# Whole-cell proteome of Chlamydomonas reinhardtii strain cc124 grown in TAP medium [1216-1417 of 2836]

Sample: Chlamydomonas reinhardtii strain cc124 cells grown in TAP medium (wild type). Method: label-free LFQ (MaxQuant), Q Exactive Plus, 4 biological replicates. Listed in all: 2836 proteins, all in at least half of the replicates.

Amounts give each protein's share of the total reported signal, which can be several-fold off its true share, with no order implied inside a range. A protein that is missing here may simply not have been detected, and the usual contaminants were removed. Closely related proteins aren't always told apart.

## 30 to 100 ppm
Gene name	Protein name
AAT2	Alanine aminotransferase___(1 of 1) K00814 - alanine transaminase (GPT, ALT)
ACK2	Acetate kinase___(1 of 2) 2.7.2.1 - Acetate kinase / AK
AOF8	Flavin-containing amine oxidase___(1 of 2) 1.3.5.5 - 15-cis-phytoene desaturase / Plant-type phytoene desaturase
ARD1	Aci-reductone dioxygenase___(1 of 1) 1.13.11.54
ARS5	Arylsulfatase___(1 of 19) 3.1.6.1 - Arylsulfatase / Sulfatase
ATPVA3	Vacuolar ATP synthase subunit A___(1 of 3) K02154 - V-type H+-transporting ATPase subunit a (ATPeV0A, ATP6N)
CAH3	Carbonic anhydrase 3___(1 of 1) PTHR18952:SF86 - CARBONIC ANHYDRASE-LIKE PROTEIN 1-RELATED
CAM6	Calmodulin-like protein
CDS1	Mitochondrial half-size ABC transporter, membrane protein___(1 of 2) K05661 - ATP-binding cassette, subfamily B (MDR/TAP), member 6 (ABCB6)
CGL43	Putative RNA binding protein with S1 domain___(1 of 2) PTHR23270 - PROGRAMMED CELL DEATH PROTEIN 11 PRE-RRNA PROCESSING PROTEIN RRP5
CGL71	conserved TPR repeat protein related to YCF37___(1 of 7) 2.4.1.255 - Protein O-GlcNAc transferase / OGTase
chlN	Light-independent protochlorophyllide reductase subunit N
CHLREDRAFT_190403	Mitochondrial cardiolipin hydrolase
CHLRE_01g004900v5	Similar to Putatative Protease/Amidase___(1 of 3) PTHR11019//PTHR11019:SF1 - THIJ/PFPI // SUBFAMILY NOT NAMED
CHLRE_01g012450v5	(1 of 1) PTHR11254:SF291 - E3 UBIQUITIN-PROTEIN LIGASE HUWE1
CHLRE_01g014000v5	//unknown protein//
CHLRE_01g014050v5	(1 of 1) PTHR12681 - ZINC FINGER-CONTAINING PROTEIN P48ZNF
CHLRE_01g016528v5	(1 of 1) 4.2.1.109 - Methylthioribulose 1-phosphate dehydratase / 1-PMT-ribulose dehydratase
CHLRE_01g016900v5	(1 of 1) PF14347 - Domain of unknown function (DUF4399) (DUF4399)
CHLRE_01g027550v5	(1 of 3) PTHR24291//PTHR24291:SF54 - FAMILY NOT NAMED // PROTEIN LUTEIN DEFICIENT 5, CHLOROPLASTIC
CHLRE_01g038850v5	(1 of 1) PTHR24012//PTHR24012:SF308 - FAMILY NOT NAMED // PROTEIN Y55F3AM.3, ISOFORM A
CHLRE_01g045902v5	(1 of 1) PTHR23264//PTHR23264:SF29 - NUCLEOTIDE-BINDING PROTEIN NBP35 YEAST -RELATED // PROTEIN HIGH CHLOROPHYLL FLUORESCENCE 101
CHLRE_01g054800v5	(1 of 1) PTHR23339//PTHR23339:SF54 - TYROSINE SPECIFIC PROTEIN PHOSPHATASE AND DUAL SPECIFICITY PROTEIN PHOSPHATASE // PALADIN
CHLRE_02g075900v5	Serine/threonine protein kinase___(1 of 6) K14498 - serine/threonine-protein kinase SRK2 (SNRK2)
CHLRE_02g084000v5	//unknown protein//
CHLRE_02g092400v5	(1 of 1) PTHR10693 - RAS GTPASE-ACTIVATING PROTEIN-BINDING PROTEIN
CHLRE_02g116500v5	Serine carboxypeptidase___(1 of 1) PTHR11802//PTHR11802:SF30 - SERINE PROTEASE FAMILY S10 SERINE CARBOXYPEPTIDASE // PROTEIN Y16B4A.2
CHLRE_02g118750v5	//unknown protein//
CHLRE_02g118850v5	(1 of 1) K08762 - diazepam-binding inhibitor (GABA receptor modulator, acyl-CoA-binding protein) (DBI, ACBP)
CHLRE_02g143650v5	//unknown protein//
CHLRE_02g147302v5	Aminotransferase class I/classII large domain-containing protein
CHLRE_03g144707v5	phosphoglucomutase (alpha-D-glucose-1,6-bisphosphate-dependent)
CHLRE_03g146447v5	(1 of 1) PTHR23244//PTHR23244:SF253 - KELCH REPEAT DOMAIN // SUBFAMILY NOT NAMED
CHLRE_03g153450v5	//unknown protein//
CHLRE_03g170450v5	//unknown protein//
CHLRE_03g170800v5	(1 of 1) PTHR12231//PTHR12231:SF138 - CTX-RELATED TYPE I TRANSMEMBRANE PROTEIN // SUBFAMILY NOT NAMED
CHLRE_03g174200v5	(1 of 55) PF00651 - BTB/POZ domain (BTB)
CHLRE_03g176100v5	(1 of 1) K18732 - SAP domain-containing ribonucleoprotein (SARNP, CIP29, THO1)
CHLRE_03g179860v5	tRNA-(m5C) methyltransferase___(1 of 1) 2.1.1.203 - tRNA (cytosine(34)-C(5))-methyltransferase
CHLRE_03g181200v5	(1 of 1) K01969 - 3-methylcrotonyl-CoA carboxylase beta subunit (E6.4.1.4B)
CHLRE_03g189500v5	(1 of 3) K03574 - 8-oxo-dGTP diphosphatase
CHLRE_03g192850v5	(1 of 1) 2.3.1.193 - tRNA(Met) cytidine acetyltransferase
CHLRE_03g199150v5	NAD dependent epimerase/dehydratase___(1 of 1) PTHR12126//PTHR12126:SF1 - NADH-UBIQUINONE OXIDOREDUCTASE 39 KDA SUBUNIT-RELATED // SUBFAMILY NOT NAMED
CHLRE_03g205750v5	(1 of 2) K18272 - protein XRP2 (RP2)
CHLRE_03g206750v5	//unknown protein//
CHLRE_04g216950v5	(1 of 1) 2.3.1.180 - Beta-ketoacyl-[acyl-carrier-protein] synthase III / KASIII
CHLRE_04g217929v5	(1 of 1) 1.8.2.1//1.8.3.1 - Sulfite dehydrogenase // Sulfite oxidase
CHLRE_05g230850v5	//unknown protein//
CHLRE_05g232002v5	acyl-CoA oxidase/dehydrogenase superfamily protein___(1 of 2) PTHR10909:SF317 - ACYL-COENZYME A OXIDASE 2, PEROXISOMAL
CHLRE_05g232600v5	(1 of 37) 3.4.24.38 - Gametolysin / Lysin
CHLRE_05g234652v5	(1 of 2) PTHR13748//PTHR13748:SF44 - COBW-RELATED // SUBFAMILY NOT NAMED
CHLRE_05g242858v5	//unknown protein//
CHLRE_06g252850v5	//unknown protein//
CHLRE_06g257850v5	Phosphoprotein phosphatase 2C-related___(1 of 2) PTHR12320//PTHR12320:SF7 - PROTEIN PHOSPHATASE 2C // PROTEIN PHOSPHATASE 2C 26-RELATED
CHLRE_06g259100v5	//unknown protein//
CHLRE_06g259450v5	//unknown protein//
CHLRE_06g261500v5	GST N-terminal domain-containing protein
CHLRE_06g269650v5	(1 of 1) PF00686//PF02037 - Starch binding domain (CBM_20) // SAP domain (SAP)
CHLRE_06g278215v5	(1 of 1) 3.1.2.4 - 3-hydroxyisobutyryl-CoA hydrolase
CHLRE_06g279850v5	Putative dehydrogenase___(1 of 1) PTHR14194//PTHR14194:SF78 - NITROGEN METABOLIC REGULATION PROTEIN NMR-RELATED // SUBFAMILY NOT NAMED
CHLRE_06g283200v5	SET domain-containing protein
CHLRE_06g296500v5	(1 of 1) PF01753//PF07719 - MYND finger (zf-MYND) // Tetratricopeptide repeat (TPR_2)
CHLRE_06g307450v5	SF3A1 splicing factor 3a, subunit 1___(1 of 1) K12825 - splicing factor 3A subunit 1 (SF3A1, SAP114)
CHLRE_07g320900v5	(1 of 1) PTHR20883//PTHR20883:SF5 - PHYTANOYL-COA DIOXYGENASE DOMAIN CONTAINING 1 // SUBFAMILY NOT NAMED
CHLRE_07g323600v5	(1 of 1) PF11317 - Protein of unknown function (DUF3119) (DUF3119)
CHLRE_07g336200v5	(1 of 1) K11838 - ubiquitin carboxyl-terminal hydrolase 7 (USP7, UBP15)
CHLRE_07g342920v5	(1 of 2) 3.4.13.9 - Xaa-Pro dipeptidase / X-Pro dipeptidase
CHLRE_07g347100v5	Putative sugar epimerase___(1 of 1) PTHR11122:SF11 - ALDOSE 1-EPIMERASE FAMILY PROTEIN-RELATED
CHLRE_07g347150v5	//unknown protein//
CHLRE_08g358540v5	(1 of 3) PF03703 - Bacterial PH domain (bPH_2)
CHLRE_08g358950v5	MICOS complex subunit MIC60
CHLRE_08g375200v5	(1 of 1) K07870 - Ras homolog gene family, member T1 (RHOT1, ARHT1)
CHLRE_09g387393v5	(1 of 4) K06067 - histone deacetylase 1/2 (HDAC1_2)
CHLRE_09g390604v5	//unknown protein//
CHLRE_09g393136v5	(1 of 1) PTHR22951 - CLATHRIN ASSEMBLY PROTEIN
CHLRE_09g394399v5	(1 of 1) K14767 - U3 small nucleolar RNA-associated protein 3 (UTP3, SAS10)
CHLRE_09g394547v5	(1 of 4) 2.4.1.19 - Cyclomaltodextrin glucanotransferase / Cyclodextrin glycosyltransferase
CHLRE_09g396438v5	//unknown protein//
CHLRE_09g401600v5	DNA/RNA-binding protein Alba-like domain-containing protein
CHLRE_09g406983v5	(1 of 6) PTHR13748//PTHR13748:SF4 - COBW-RELATED // COBW DOMAIN-CONTAINING PROTEIN DDB_G0274527
CHLRE_09g407016v5	(1 of 6) PTHR13748//PTHR13748:SF4 - COBW-RELATED // COBW DOMAIN-CONTAINING PROTEIN DDB_G0274527
CHLRE_09g410050v5	Sodium/potassium exporting P-type ATPase 1
CHLRE_09g414050v5	Nucleoside-triphosphatase RuvB-like protein___(1 of 1) K04499 - RuvB-like protein 1 (pontin 52) (RUVBL1, RVB1, INO80H)
CHLRE_10g425950v5	(1 of 1) PTHR31423//PTHR31423:SF3 - FAMILY NOT NAMED // PROLYL-TRNA SYNTHETASE ASSOCIATED DOMAIN-CONTAINING PROTEIN 1-RELATED
CHLRE_10g428050v5	//unknown protein//
CHLRE_10g434200v5	//unknown protein//
CHLRE_10g439700v5	RRM domain-containing protein
CHLRE_10g442700v5	Nucleoside-triphosphatase, RuvB-like protein___(1 of 1) K11338 - RuvB-like protein 2
CHLRE_10g456750v5	dehydroascorbate reductase___(1 of 1) 1.8.5.1
CHLRE_11g467640v5	//unknown protein//
CHLRE_11g467778v5	(1 of 1) K00761 - uracil phosphoribosyltransferase (upp, UPRT)
CHLRE_11g481000v5	Conserved Ser/Thr Protein Kinase___(1 of 6) K14498 - serine/threonine-protein kinase SRK2 (SNRK2)
CHLRE_12g492350v5	(1 of 2) PTHR21530 - PHEROMONE SHUTDOWN PROTEIN
CHLRE_12g494100v5	Pre-mRNA splicing factor___(1 of 1) K12828 - splicing factor 3B subunit 1 (SF3B1, SAP155)
CHLRE_12g494350v5	(1 of 1) PTHR10766//PTHR10766:SF54 - TRANSMEMBRANE 9 SUPERFAMILY PROTEIN // ENDOMEMBRANE FAMILY PROTEIN 70
CHLRE_12g534700v5	peptidylprolyl isomerase
CHLRE_12g540076v5	(1 of 1) PTHR13980:SF15 - FACT COMPLEX SUBUNIT SPT16
CHLRE_12g546700v5	(1 of 90) PF00076 - RNA recognition motif. (a.k.a. RRM, RBD, or RNP domain) (RRM_1)
CHLRE_13g567800v5	Protein phosphatase 2A regulatory B subunit___(1 of 1) K11584 - serine/threonine-protein phosphatase 2A regulatory subunit B (PPP2R5)
CHLRE_13g577900v5	(1 of 1) PF13865 - C-terminal duplication domain of Friend of PRMT1 (FoP_duplication)
CHLRE_13g586350v5	Photolyase/cryptochrome alpha/beta domain-containing protein
CHLRE_14g627850v5	(1 of 2) 1.17.1.8 - 4-hydroxy-tetrahydrodipicolinate reductase / Dihydrodipicolinate reductase
CHLRE_15g636800v5	Glutathione S-transferase___(1 of 15) 2.5.1.18 - Glutathione transferase / S-(hydroxyalkyl)glutathione lyase
CHLRE_15g637761v5	(1 of 1) K05677 - ATP-binding cassette, subfamily D (ALD), member 3 (ABCD3, PMP70)
CHLRE_16g668200v5	PHD-type zinc-finger protein___(1 of 1) KOG1973 - Chromatin remodeling protein, contains PHD Zn-finger
CHLRE_16g668600v5	//unknown protein//
CHLRE_16g673550v5	Methylthioribose-1-phosphate isomerase
CHLRE_16g675958v5	(1 of 2) PTHR10766//PTHR10766:SF49 - TRANSMEMBRANE 9 SUPERFAMILY PROTEIN // SUBFAMILY NOT NAMED
CHLRE_16g676550v5	//unknown protein//
CHLRE_16g679600v5	(1 of 1) K11092 - U2 small nuclear ribonucleoprotein A (SNRPA1)
CHLRE_16g679800v5	(1 of 2) PTHR17630//PTHR17630:SF43 - DIENELACTONE HYDROLASE // SUBFAMILY NOT NAMED
CHLRE_16g680944v5	(1 of 1) K14539 - large subunit GTPase 1 (LSG1)
CHLRE_16g683793v5	(1 of 1) K14843 - pescadillo (PES1, NOP7)
CHLRE_16g689871v5	isoleucine--tRNA ligase
CHLRE_16g691450v5	//unknown protein//
CHLRE_16g693202v5	(1 of 1) K00392 - sulfite reductase (ferredoxin) (sir)
CHLRE_17g715900v5	Similar to Dihydrofolate Reductase-Thymidylate___(1 of 1) 1.5.1.3//2.1.1.45 - Dihydrofolate reductase / Tetrahydrofolate dehydrogenase // Thymidylate synthase
CHLRE_17g716400v5	(1 of 1) K14816 - pre-60S factor REI1 (REI1)
CHLRE_17g720950v5	3-oxo-5-alpha-steroid 4-dehydrogenase family protein___(1 of 1) 1.3.1.94 - Polyprenol reductase
CHLRE_17g725200v5	(1 of 2) K05658 - ATP-binding cassette, subfamily B (MDR/TAP), member 1 (ABCB1)
CHLRE_17g736650v5	(1 of 1) K01256 - aminopeptidase N (pepN)
CHLRE_17g737100v5	Meiosis-specific nuclear structural protein 1
CHLRE_17g745697v5	(1 of 3) PTHR12136 - STEROIDOGENIC ACUTE REGULATORY PROTEIN STAR
CLC1	Clathrin light chain___(1 of 1) PTHR10639 - CLATHRIN LIGHT CHAIN
CNK4	NimA-related protein kinase___(1 of 1) PTHR24361//PTHR24361:SF311 - MITOGEN-ACTIVATED KINASE KINASE KINASE // SUBFAMILY NOT NAMED
CNX1E	Molybdenum cofactor biosynthesis protein___(1 of 1) 2.10.1.1//2.7.7.75 - Molybdopterin molybdotransferase // Molybdopterin adenylyltransferase
CPLD52	Conserved in the Plant Lineage and Diatoms___(1 of 1) PTHR10366//PTHR10366:SF389 - NAD DEPENDENT EPIMERASE/DEHYDRATASE // SUBFAMILY NOT NAMED
Cre08.g364650.t1.1	(1 of 3) 6.1.1.10 - Methionine--tRNA ligase / MetRS
CSE22	Uncharacterized protein
DLA3	
DPE2	alpha-1,4-glucanotransferase___(1 of 1) PTHR32518:SF3 - 4-ALPHA-GLUCANOTRANSFERASE DPE2
EIF2X	Eukaryotic translation initiation factor 2 subunit 1, eIF2-alpha subunit___(1 of 1) K15026 - translation initiation factor 2A (EIF2A)
EIF6	Eukaryotic translation initiation factor 6___(1 of 1) K03264 - translation initiation factor 6 (EIF6)
EZY7	Early zygote expressed protein___(1 of 4) PF04232 - Stage V sporulation protein S (SpoVS) (SpoVS)
FAP15	Flagellar Associated Protein 15___(1 of 1) K06269 - serine/threonine-protein phosphatase PP1 catalytic subunit (PPP1C)
FAP214	Flagellar Associated Protein 214___(1 of 4) 3.1.1.4 - Phospholipase A(2) / Phospholipase A2
FAP25	Flagellar Associated Protein 25___(1 of 1) PF11539 - Protein of unknown function (DUF3228) (DUF3228)
FKB15-1	Peptidyl-prolyl cis-trans isomerase, FKBP-type___(1 of 1) PTHR10516//PTHR10516:SF293 - PEPTIDYL-PROLYL CIS-TRANS ISOMERASE // SUBFAMILY NOT NAMED
FKB15-4	Peptidyl-prolyl cis-trans isomerase, FKBP-type___(1 of 3) K09569 - FK506-binding protein 2
FKB16-8	Peptidyl-prolyl cis-trans isomerase, FKBP-type___(1 of 14) KOG0544 - FKBP-type peptidyl-prolyl cis-trans isomerase
FTSH4	FtsH-like ATPase/metalloprotease___(1 of 1) K08955 - ATP-dependent metalloprotease
FTSY	Chloroplast SRP Receptor___(1 of 1) K03110 - fused signal recognition particle receptor (ftsY)
GAL1	Galactose kinase___(1 of 1) 2.7.1.6 - Galactokinase
GAT1	Glutamyl tRNA amidotransferase, subunit A___(1 of 1) 6.3.5.7 - Glutaminyl-tRNA synthase (glutamine-hydrolyzing) / Glutamyl-tRNA(Gln) amidotransferase
GCSH	Glycine cleavage system H protein, mitochondrial___(1 of 1) K02437 - glycine cleavage system H protein (gcvH, GCSH)
GPX5	Glutathione peroxidase-like peroxiredoxin GPX5
GSH2	Glutathione synthetase___(1 of 1) 6.3.2.3 - Glutathione synthase / GSH synthetase
GTR25	Oligsaccharyl transferase STT3 subunit___(1 of 1) PTHR13872:SF23 - DOLICHYL-DIPHOSPHOOLIGOSACCHARIDE--PROTEIN GLYCOSYLTRANSFERASE SUBUNIT STT3B
HEL61	DEAD/DEAH box helicase___(1 of 3) PTHR24031:SF232 - ATP-DEPENDENT RNA HELICASE TDRD12-RELATED
HEMA1	Glutamyl-tRNA reductase___(1 of 1) 1.2.1.70 - Glutamyl-tRNA reductase
HRP3	Hydroxyproline-rich glycoprotein___(1 of 15) 2.7.11.18
IDI1	Isopentenyl-diphosphate delta-isomerase___(1 of 1) K01823 - isopentenyl-diphosphate delta-isomerase (idi, IDI)
IFT172	Intraflagellar transport protein 172
KAS2	3-ketoacyl-ACP-synthase___(1 of 1) 2.3.1.179 - Beta-ketoacyl-[acyl-carrier-protein] synthase II / KASII
LCI2	Low-CO2 inducible protein___(1 of 1) PTHR24067//PTHR24067:SF41//PTHR31356 - UBIQUITIN-CONJUGATING ENZYME E2 // AKT-INTERACTING PROTEIN // FAMILY NOT NAMED
LCI9	Low-CO2-inducible protein___(1 of 5) 3.2.1.3 - Glucan 1,4-alpha-glucosidase / Lysosomal alpha-glucosidase
LPA1	Translation elongation factor EFG/EF2, LepA-related___(1 of 1) K03596 - GTP-binding protein LepA (lepA)
MAPK6	Mitogen-Activated Protein Kinase 6___(1 of 3) K04371 - mitogen-activated protein kinase 1/3 (MAPK1_3)
MCM5	Minichromosome maintenance protein___(1 of 1) K02209 - DNA replication licensing factor MCM5 (MCM5, CDC46)
METC	Cystathionine beta-lyase___(1 of 1) 4.4.1.8 - Cystathionine beta-lyase / Cystine lyase
NGB1	Nucleolar GTP-binding protein___(1 of 1) PTHR11702//PTHR11702:SF4 - DEVELOPMENTALLY REGULATED GTP-BINDING PROTEIN-RELATED // NUCLEOLAR GTP-BINDING PROTEIN 1
NSG11	Cofilin/tropomyosin-type actin-binding protein___(1 of 1) K05765 - cofilin (CFL)
NTR2	NADPH dependent thioredoxin reductase___(1 of 2) PTHR22912//PTHR22912:SF183 - DISULFIDE OXIDOREDUCTASE // SUBFAMILY NOT NAMED
NUO8	NADH:ubiquinone oxidoreductase subunit 8___(1 of 1) K03941 - NADH dehydrogenase (ubiquinone) Fe-S protein 8 (NDUFS8)
NUOB16	NADH:ubiquinone oxidoreductase B16.6 subunit___(1 of 1) K11353 - NADH dehydrogenase (ubiquinone) 1 alpha subcomplex subunit 13 (NDUFA13)
NUOP5	NADH:ubiquinone oxidoreductase 16 kDa subunit
NUP155	Nuclear pore protein___(1 of 1) K14312 - nuclear pore complex protein Nup155 (NUP155, NUP170, NUP157)
NURF55	Nucleosome remodeling factor___(1 of 1) PTHR22850//PTHR22850:SF82 - WD40 REPEAT FAMILY // HISTONE-BINDING PROTEIN RBBP7
OHP2	low CO2 and stress-induced one-helix protein
OPR36	OctotricoPeptide Repeat Protein___(1 of 85) PTHR21228 - FAST LEU-RICH DOMAIN-CONTAINING
OTA1	Ornithine transaminase___(1 of 1) 2.6.1.13 - Ornithine aminotransferase / Ornithine--oxo-acid transaminase
PBD1	20S proteasome beta subunit D, type 2___(1 of 1) K02734 - 20S proteasome subunit beta 4 (PSMB2)
PBE1	20S proteasome beta subunit E, type beta 5___(1 of 1) K02737 - 20S proteasome subunit beta 5 (PSMB5)
PHC5	Pherophorin-chlamydomonas homolog 5___(1 of 70) PF12499 - Pherophorin (DUF3707)
PRORS1	organellar class II (G, H, P and S) aminoacyl tRNA synthetase___(1 of 1) PTHR11451//PTHR11451:SF6 - TRNA SYNTHETASE-RELATED // SUBFAMILY NOT NAMED
RAB6	Small Rab-related GTPase___(1 of 1) K07893 - Ras-related protein Rab-6A (RAB6A)
RBCMT1	ribulose-1,5 bisphosphate carboxylase oxygenase large subunit N-methyltransferase, putative___(1 of 1) K00592
RPN8	26S proteasome regulatory subunit___(1 of 1) K03038 - 26S proteasome regulatory subunit N8 (PSMD7, RPN8)
rpoA	DNA-directed RNA polymerase subunit alpha
rpoB1	DNA-directed RNA polymerase subunit beta N-terminal section
RPPK1	Ribose-phosphate pyrophosphokinase___(1 of 1) K00948 - ribose-phosphate pyrophosphokinase (PRPS, prsA)
RRA2	Arabinosyl transferase on mono-arabinosylated hydroxyproline___(1 of 3) PTHR10994:SF3 - ARABINOSYLTRANSFERASE
RSP9	Radial Spoke Protein 9___(1 of 1) PTHR22069 - MITOCHONDRIAL RIBOSOMAL PROTEIN S18
SCLP50	Serine carboxypeptidase___(1 of 3) K09645 - vitellogenic carboxypeptidase-like protein
SEC23A	COP-II coat subunit___(1 of 1) K14006 - protein transport protein SEC23 (SEC23)
SHKF1	Shikimate kinase___(1 of 1) 2.7.1.71 - Shikimate kinase
SKP1	E3 ubiquitin ligase___(1 of 1) K03094 - S-phase kinase-associated protein 1 (SKP1, CBF3D)
SLT3	Sodium/sulfate co-transporter___(1 of 4) PTHR10283//PTHR10283:SF79 - SOLUTE CARRIER FAMILY 13 MEMBER // SUBFAMILY NOT NAMED
SMP4	Small nuclear ribonucleoprotein SmD2___(1 of 1) K11096 - small nuclear ribonucleoprotein D2 (SNRPD2, SMD2)
SNAPA1	Alpha-SNAP, SNARE complex protein___(1 of 1) K15296 - alpha-soluble NSF attachment protein (NAPA, SNAPA, SEC17)
SPD1	Spermidine synthase___(1 of 1) K00797 - spermidine synthase (speE, SRM)
SRS10	Serine/arginine-rich pre-mRNA splicing factor___(1 of 2) K12893 - splicing factor, arginine/serine-rich 4/5/6 (SFRS4_5_6)
TATB	
TRXF2	Thioredoxin f2, chloroplast precursor___(1 of 1) PTHR10438//PTHR10438:SF258 - THIOREDOXIN // THIOREDOXIN F1, CHLOROPLASTIC-RELATED
TSC1	Cysteinyl-tRNA synthetase___(1 of 1) PTHR10890//PTHR10890:SF3 - CYSTEINYL-TRNA SYNTHETASE // CYSTEINE--TRNA LIGASE, CYTOPLASMIC
TSW1	Trryptophanyl-tRNA synthetase___(1 of 1) PTHR10055:SF1 - TRYPTOPHAN--TRNA LIGASE, CYTOPLASMIC
UBC11	E2 Ubiquitin conjugating enzyme___(1 of 1) K10580 - ubiquitin-conjugating enzyme E2 N (UBE2N, BLU, UBC13)
UGD1	Similar to UDP-Glucose Dehydrogenase___(1 of 3) 1.1.1.22 - UDP-glucose 6-dehydrogenase
UOX1	Urate oxidase II___(1 of 1) K00365 - urate oxidase (uaZ)
VLE1	Sporangin___(1 of 13) 3.4.21.62 - Subtilisin
ycf3	Photosystem I assembly protein Ycf3
ycf4	Photosystem I assembly protein Ycf4